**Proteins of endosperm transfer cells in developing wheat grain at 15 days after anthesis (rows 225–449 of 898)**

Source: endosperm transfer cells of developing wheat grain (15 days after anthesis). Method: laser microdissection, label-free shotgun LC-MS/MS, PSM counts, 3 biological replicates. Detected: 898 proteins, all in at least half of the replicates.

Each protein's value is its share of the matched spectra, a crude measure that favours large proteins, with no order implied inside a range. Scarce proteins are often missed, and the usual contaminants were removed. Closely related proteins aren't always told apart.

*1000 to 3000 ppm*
- A0A096UL74 – Diacylglycerol kinase
- A0A096ULJ8 – Pyruvate kinase
- A0A1D5RV75 – Uncharacterized protein
- A0A1D5RZB4 – Uncharacterized protein
- A0A1D5SAE3 – 60S ribosomal protein L18a
- A0A1D5SHM0 – Uncharacterized protein
- A0A1D5SWQ8 – Uncharacterized protein
- A0A1D5T2N4 – Uncharacterized protein
- A0A1D5WBY1 – Uncharacterized protein
- A0A1D5WML9 – Uncharacterized protein
- A0A1D5WTW7 – Uncharacterized protein
- A0A1D5XQA7 – Uncharacterized protein
- A0A1D5XVG2 – Uncharacterized protein
- A0A1D5XZU1 – Uncharacterized protein
- A0A1D5Y3B8 – Uncharacterized protein
- A0A1D5Y3I8 – Uncharacterized protein
- A0A1D5Y4J9 – Uncharacterized protein
- A0A1D5Y8D8 – Uncharacterized protein
- A0A1D5YGL3 – 40S ribosomal protein S26
- A0A1D5YZJ3 – Alpha-1,4 glucan phosphorylase
- A0A1D5Z3D0 – Uncharacterized protein
- A0A1D5Z8U2 – Uncharacterized protein
- A0A1D5ZBG0 – Uncharacterized protein
- A0A1D5ZGS2 – Uncharacterized protein
- A0A1D5ZL79 – Uncharacterized protein
- A0A1D5ZSR8 – Uncharacterized protein
- A0A1D6AAA6 – Uncharacterized protein
- A0A1D6B318 – Annexin
- A0A1D6BAG6 – Uncharacterized protein
- A0A1D6BER9 – Uncharacterized protein
- A0A1D6BVK1 – Uncharacterized protein
- A0A1D6BVV8 – Polyadenylate-binding protein
- A0A1D6C4H9 – Uncharacterized protein
- A0A1D6DLT8 – Uncharacterized protein
- A0A1D6DMS2 – Uncharacterized protein
- A0A1D6RKM3 – Uncharacterized protein
- A0A1D6RTP1 – Uncharacterized protein
- A0A1D6S2X2 – Uncharacterized protein
- LOC123096950 – Uncharacterized protein
- LOC123149003 – T-complex protein 1 subunit alpha
- LOC123149342 – Glutaredoxin domain-containing protein
- LOC123181307 – Actin
- nad9 – 30 kDa subunit of complex I NADH dehydrogenase
- P17314 – Alpha-amylase/trypsin inhibitor CM3
- PFP-BETA – Pyrophosphate--fructose 6-phosphate 1-phosphotransferase subunit beta
- TRAES_3BF155200010CFD_c1 – Obg-like ATPase 1
- W5ASI9 – Uncharacterized protein
- W5E6S4 – Uncharacterized protein

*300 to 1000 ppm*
- A0A096ULK8 – Uncharacterized protein
- A0A096UR28 – Uncharacterized protein
- A0A1D5RQA0 – Uncharacterized protein
- A0A1D5RUI1 – Uncharacterized protein
- A0A1D5RUK0 – Coatomer subunit gamma
- A0A1D5RUP2 – Nucleoside diphosphate kinase
- A0A1D5RV99 – Uncharacterized protein
- A0A1D5RVB3 – Phosphotransferase
- A0A1D5RXT4 – Uncharacterized protein
- A0A1D5S955 – Uncharacterized protein
- A0A1D5SEZ4 – Uncharacterized protein
- A0A1D5SLW3 – Uncharacterized protein
- A0A1D5SQU7 – V-type proton ATPase subunit C
- A0A1D5SR31 – Phosphotransferase
- A0A1D5ST70 – Uncharacterized protein
- A0A1D5T0X2 – Uncharacterized protein
- A0A1D5T7L9 – Uncharacterized protein
- A0A1D5T9N4 – Uncharacterized protein
- A0A1D5TD62 – Uncharacterized protein
- A0A1D5TFM6 – Uncharacterized protein
- A0A1D5TJN2 – Uncharacterized protein
- A0A1D5TLL5 – Uncharacterized protein
- A0A1D5TMK8 – Xylose isomerase
- A0A1D5TRU3 – Uncharacterized protein
- A0A1D5TZE6 – Uncharacterized protein
- A0A1D5UER2 – RuvB-like helicase
- A0A1D5UT81 – Uncharacterized protein
- A0A1D5V0B6 – Uncharacterized protein
- A0A1D5V7B4 – Uncharacterized protein
- A0A1D5V8Z6 – Uncharacterized protein
- A0A1D5V9I0 – Uncharacterized protein
- A0A1D5V9L9 – Uncharacterized protein
- A0A1D5VEF3 – Uncharacterized protein
- A0A1D5VEL3 – Uncharacterized protein
- A0A1D5VEP3 – Uncharacterized protein
- A0A1D5VHW0 – Uncharacterized protein
- A0A1D5VJZ9 – Uncharacterized protein
- A0A1D5VK82 – Uncharacterized protein
- A0A1D5VLH6 – Uncharacterized protein
- A0A1D5VLL6 – Uncharacterized protein
- A0A1D5VNK5 – Uncharacterized protein
- A0A1D5VT74 – Fructose-bisphosphate aldolase
- A0A1D5VZJ0 – Uncharacterized protein
- A0A1D5W2P2 – Uncharacterized protein
- A0A1D5W2X6 – Uncharacterized protein
- A0A1D5W3N0 – Malate dehydrogenase
- A0A1D5W5U9 – Uncharacterized protein
- A0A1D5W7J4 – Uncharacterized protein
- A0A1D5W8I7 – Uncharacterized protein
- A0A1D5W9K7 – Uncharacterized protein
- A0A1D5WA93 – Uncharacterized protein
- A0A1D5WAS5 – Uncharacterized protein
- A0A1D5WB31 – Uncharacterized protein
- A0A1D5WIA8 – Uncharacterized protein
- A0A1D5WJF1 – Uncharacterized protein
- A0A1D5WQ92 – Uncharacterized protein
- A0A1D5WSN4 – FRIGIDA-like protein
- A0A1D5WV40 – Uncharacterized protein
- A0A1D5WVU0 – Uncharacterized protein
- A0A1D5WX26 – Uncharacterized protein
- A0A1D5X0P4 – Uncharacterized protein
- A0A1D5X2B3 – Uncharacterized protein
- A0A1D5X433 – Uncharacterized protein
- A0A1D5XAR2 – Uncharacterized protein
- A0A1D5XC28 – Uncharacterized protein
- A0A1D5XFF9 – Uncharacterized protein
- A0A1D5XL49 – Uncharacterized protein
- A0A1D5XPR5 – Coatomer subunit alpha
- A0A1D5XQ87 – Alanine--tRNA ligase
- A0A1D5XUI4 – Uncharacterized protein
- A0A1D5XV20 – Proteasome subunit alpha type
- A0A1D5XV37 – Uncharacterized protein
- A0A1D5XXY5 – Uncharacterized protein
- A0A1D5XYR3 – Uncharacterized protein
- A0A1D5Y0P8 – Translocase of chloroplast
- A0A1D5Y2H8 – Uncharacterized protein
- A0A1D5Y2T1 – Coatomer subunit alpha
- A0A1D5Y679 – Uncharacterized protein
- A0A1D5YE08 – Alpha-1,4 glucan phosphorylase
- A0A1D5YH99 – Uncharacterized protein
- A0A1D5YIV6 – Uncharacterized protein
- A0A1D5YL07 – Uncharacterized protein
- A0A1D5YMU2 – Uncharacterized protein
- A0A1D5YNH1 – Signal recognition particle subunit SRP68
- A0A1D5YWA9 – Uncharacterized protein
- A0A1D5Z0L3 – Mitochondrial Rho GTPase
- A0A1D5Z6D4 – Uncharacterized protein
- A0A1D5ZF00 – Uncharacterized protein
- A0A1D5ZG58 – Uncharacterized protein
- A0A1D5ZJB0 – Uncharacterized protein
- A0A1D5ZME3 – Uncharacterized protein
- A0A1D5ZWJ5 – Uncharacterized protein
- A0A1D5ZXR9 – Uridine kinase
- A0A1D6A860 – Uncharacterized protein
- A0A1D6ABB9 – Uncharacterized protein
- A0A1D6ABW2 – Uncharacterized protein
- A0A1D6AGQ4 – Glycosyltransferase
- A0A1D6AIF0 – Citrate synthase
- A0A1D6ASU8 – Transmembrane 9 superfamily member
- A0A1D6B1D1 – Uncharacterized protein
- A0A1D6B3S5 – Uncharacterized protein
- A0A1D6B9S3 – Acetyl-coenzyme A synthetase
- A0A1D6BCA6 – Uncharacterized protein
- A0A1D6BHS4 – Uncharacterized protein
- A0A1D6BJ78 – Uncharacterized protein
- A0A1D6BME6 – Uncharacterized protein
- A0A1D6BNA7 – Uncharacterized protein
- A0A1D6BTM1 – Uncharacterized protein
- A0A1D6BW43 – Uncharacterized protein
- A0A1D6BWD3 – Uncharacterized protein
- A0A1D6BYA9 – Uncharacterized protein
- A0A1D6C1D8 – Uncharacterized protein
- A0A1D6C2C1 – Uncharacterized protein
- A0A1D6C2M3 – Phospholipase D
- A0A1D6CAI2 – Uncharacterized protein
- A0A1D6CGC2 – Uncharacterized protein
- A0A1D6CH72 – Uncharacterized protein
- A0A1D6CL77 – Uncharacterized protein
- A0A1D6CT74 – Uncharacterized protein
- A0A1D6CTU9 – Uncharacterized protein
- A0A1D6CUN8 – Uncharacterized protein
- A0A1D6CVN2 – Polyadenylate-binding protein
- A0A1D6CWR2 – Uncharacterized protein
- A0A1D6D528 – Peroxidase
- A0A1D6DI18 – Uncharacterized protein
- A0A1D6RJF3 – Uncharacterized protein
- A0A1D6RL89 – Uncharacterized protein
- A0A1D6RRI2 – Uncharacterized protein
- A0A1D6RU08 – Uncharacterized protein
- A0A1D6RVM7 – Uncharacterized protein
- A0A1D6RVU9 – Uncharacterized protein
- A0A1D6RW57 – Nuclear pore protein
- A0A1D6RW71 – Uncharacterized protein
- A0A1D6RZZ1 – Uncharacterized protein
- A0A1D6S217 – Uncharacterized protein
- A0A1D6S669 – Uncharacterized protein
- A0A1D6S992 – Uncharacterized protein
- A0A1D6SBX1 – Uncharacterized protein
- A0A1D6SCT1 – Uncharacterized protein
- ACT-1 – Actin
- eIF3g – Eukaryotic translation initiation factor 3 subunit G
- Hsp90.1-B1 – Heat shock protein 90
- LOC100873128 – Large ribosomal subunit protein uL18 C-terminal eukaryotes domain-containing protein
- LOC123050978 – Uncharacterized protein
- LOC123053567 – Uncharacterized protein
- LOC123057740 – Actin
- LOC123105296 – Endoplasmic reticulum vesicle transporter C-terminal domain-containing protein
- LOC123139912 – SNARE
- LOC123188239 – SEC7 domain-containing protein
- LOC123189158 – 30S ribosomal protein S11, chloroplastic
- LOC123189447 – 14-3-3 domain-containing protein
- P08823 – RuBisCO large subunit-binding protein subunit alpha, chloroplastic
- PURA – Adenylosuccinate synthetase, chloroplastic
- TaSAG8 – 3-ketoacyl-CoA thiolase-like protein
- TRAES_3BF047700020CFD_c1 – GB1/RHD3-type G domain-containing protein
- TRAES_3BF052000020CFD_c1 – PB1 domain-containing protein
- TRAES_3BF092100120CFD_c1 – Uncharacterized protein
- TUBA-5D – Tubulin alpha chain
- W4ZRZ2 – Uncharacterized protein
- W5AC26 – Uncharacterized protein
- W5ALZ8 – Uncharacterized protein
- W5AS54 – Uncharacterized protein
- W5ATQ6 – Uncharacterized protein
- W5B3S8 – Uncharacterized protein
- W5BHJ0 – Diacylglycerol kinase
- W5BP23 – Uncharacterized protein
- W5BPN4 – Uncharacterized protein
- W5CNH7 – Uncharacterized protein
- W5DTE2 – Uncharacterized protein
- W5E6K6 – Uncharacterized protein
- W5ECA4 – Uncharacterized protein
- W5F377 – Polyadenylate-binding protein
- W5FQG6 – 40S ribosomal protein S26
- W5FSY8 – Homoserine dehydrogenase
- W5FY62 – Glucose-6-phosphate isomerase
- W5G6L7 – Uncharacterized protein
- W5GUD5 – Uncharacterized protein